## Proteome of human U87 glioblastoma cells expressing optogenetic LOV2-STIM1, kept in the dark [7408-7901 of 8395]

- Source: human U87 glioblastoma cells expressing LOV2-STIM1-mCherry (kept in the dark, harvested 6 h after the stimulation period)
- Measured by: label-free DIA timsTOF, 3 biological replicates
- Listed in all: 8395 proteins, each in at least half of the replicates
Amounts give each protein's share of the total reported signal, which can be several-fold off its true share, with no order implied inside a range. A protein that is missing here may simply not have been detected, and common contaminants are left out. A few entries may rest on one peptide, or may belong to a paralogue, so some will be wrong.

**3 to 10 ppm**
ABCC10; ACAP3; ACP7; ACTN2; ADAM8; ADAMTSL1; ADARB1; ADAT3; ADCK5; ADCY3; ADCY6; ADGRA3; ADGRF4; AFF3; AIG1; AK5; ALDH1L1; ALKBH4; ALKBH7.
AMMECR1L; AMOTL1; ANAPC11; ANGEL1; ANGPTL2; ANGPTL7; ANK3; ANKRD10; ANKRD35; ANKRD39; ANKRD46; ANTKMT; ANXA3; AOC1; AP5S1; APAF1; APC; ARG1; ARHGEF10L.
ARHGEF17; ARL14EP; ARL4A; ARR3; ARRB1; ATF2; ATF6B; ATP6V0D2; ATP8B2; B3GNT2; B4GALNT1; B9D2; BAG1; BBS5; BBS9; BECN1; BFAR; BMPER; BNIP3L.
BOD1; BRCA2; BRD7; BRF2; BRPF3; BTG3; C15orf39; C1orf174; C4orf33; CA2; CACHD1; CAPS; CARD10; CASP1; CASP10; CASTOR2; CCDC102A; CCDC12; CCDC174.
CCDC177; CCN2; CCN3; CCND3; CCNE1; CCNQ; CCNT2; CCP110; CCT6B; CDAN1; CDC42SE1; CDC6; CDC7; CDCA4; CDK20; CEMIP; CEP170B; CEP20; CEP78.
CFAP410; CHST11; CHST12; CIB1; CLEC2B; CLSTN1; CLTCL1; CMIP; CNEP1R1; CNNM2; CNST; CNTROB; COA5; COMTD1; CREB3L2; CRIM1; CRIP2; CXCL8; CXXC5.
CYB5R4; CYP2U1; CYRIA; DBF4; DCAF10; DCBLD1; DCP2; DDX11; DDX60; DEGS2; DENND5A; DGKH; DGKQ; DLG4; DNAH9; DNAJB5; DNAJB7; DTNB; DUS1L.
DUS4L; DYNC2I1; EFR3B; ELAPOR1; ELOVL5; ENKD1; ENTPD5; EPAS1; EPB41L4B; EPPK1; EXOC6; EYA4; FADS2; FAIM; FAM118B; FAM185A; FANCB; FANCM; FAT4.
FBH1; FBLIM1; FBXL15; FBXL3; FBXL6; FBXL8; FBXO21; FBXO45; FBXW4; FGFR1OP2; FILIP1L; FOXD2; FOXJ2; FOXJ3; FOXM1; FRRS1; FRS2; FXN; GALNT18.
GALT; GAPDHS; GARRE1; GAS2L3; GDPGP1; GK2; GMIP; GON4L; GPATCH2; GRK6; GZF1; HASPIN; HEATR5A; HECW1; HELQ; HEXIM2; HMGCR; HMGN1; HPS1.
HSD3B7; HSPG2; IBTK; ICE1; IFFO1; IFITM3; IFNGR1; IFT80; IGLL5; IL17RC; JPT1; KAT14; KAT6A; KBTBD11; KDM8; KLF16; KLHDC3; KLHL5; LCOR.
LDHD; LEPR; LMBR1L; LMF1; LRIF1; LRP12; LTBP4; LYSMD1; LYST; LZTS2; MAFB; MAP9; MARK1; MAST3; MBTPS1; MCM8; MEAF6; MED11; MED29.
METTL26; METTL6; MEX3D; Mgu; MIB2; MICU3; MIER2; MKRN3; MLXIP; MOSPD1; MPC1; MRNIP; MRTFA; MSL3; MSRB3; MT-CYB; MT1F; MTERF1; MTFR2.
MTHFSD; MTO1; MYBL2; MYO9A; MZT2A; NADK; NARF; NAV2; NAV3; NBEAL1; NCR3LG1; NDFIP2; NDNF; NEIL3; NEK3; NFATC4; NFKBIB; NME4; NR1H2.
NSD1; NSUN6; NTAQ1; NUDT22; NUDT7; NXT2; OPHN1; OR4C13; OSBPL7; OSGIN1; OTUB2; OTUD5; OXLD1; PAMR1; PBX1; PCBP4; PCDHB16; PCDHGC5; PCGF6.
PCNX1; PDCD4; PDE8A; PDZRN3; PGAP1; PGM2L1; PHF10; PHF12; PHF19; PHF20; PHLDB3; PIAS3; PICK1; PIGA; PIGM; PIGN; PJA1; PLCB1; PLCXD1.
PLEKHA6; PLEKHG2; PLEKHH3; PLXNA3; PLXNA4; POC1A; POLL; POLM; POM121; POMT2; PPIP5K1; PPP1R13L; PPP1R35; PRDM2; PRELID3B; PRKCE; PROS1; PRR5L; PTOV1.
PTPN21; PUS10; PXMP2; PXMP4; RAB2B; RAB3IP; RAD51D; RANGRF; RAPGEF1; RASA2; RBCK1; RBKS; RBL2; RBMXL1; RCCD1; RCHY1; RGPD5; RHBDD1; RHBDF1.
RLIM; RMI1; RNASEL; RNF10; RNF128; RNF135; RNF141; RNF168; RNF187; RNF5; RNF6; RPS26P11; RSAD1; RTL6; RUBCN; S100A2; S100PBP; SAPCD2; SCAND1.
SCNM1; SDCCAG8; SDHAF3; SEL1L3; SELENOK; SEMA5A; SEPHS2; SERGEF; SGK3; SHC3; SHPRH; SHROOM1; SIX4; SKA1; SKIL; SLC11A2; SLC15A4; SLC23A2; SLC25A33.
SLC25A38; SLC35E2B; SLC39A10; SLC39A9; SMOC1; SMPDL3A; SNRNP48; SNRPN; SORBS1; SORT1; SPATA2; SPCS1; SPICE1; SPIN4; SPTBN2; SRCIN1; SSX2IP; ST3GAL6; STEAP1B.
SUCO; SUOX; TAB3; TAF1A; TAF8; TANGO2; TARBP1; TARS3; TBC1D1; TBL1X; TCEA2; TCEAL7; TCEANC2; TCF3; TCP11L2; TCTN2; TDRD3; TESK1; THBS3.
TICAM2; TICRR; TIFA; TIMP2; TLCD3A; TM2D1; TMEM134; TMEM200A; TMEM248; TMEM260; TMEM41B; TMEM94; TNFAIP1; TNFAIP3; TNIP2; TNKS; TOPORS; TOR4A; TRIM41.
TRIM68; TSPAN10; TSPAN13; TSPYL4; TTC38; TTC39B; TTC7A; TUBGCP6; TXNDC11; UBE2F; UBN1; UBXN2A; UNC13B; UNC5B; UNK; USP30; VAV3; VEGFC; VSIG10.
WDR17; WDR24; WHR1; WNT7B; WRAP73; WWC1; WWC2; WWC3; ZBTB17; ZBTB2; ZBTB40; ZC3H12C; ZC3H3; ZCCHC3; ZCRB1; ZFAND2B; ZFHX4; ZFP62; ZFYVE9.
ZKSCAN8; ZMYM2; ZNF195; ZNF292; ZNF317; ZNF335; ZNF385A; ZNF385D; ZNF398; ZNF410; ZNF580; ZNF581; ZNF655; ZNF689; ZNF691; ZNF7; ZNF772; ZNG1F; ZSCAN25.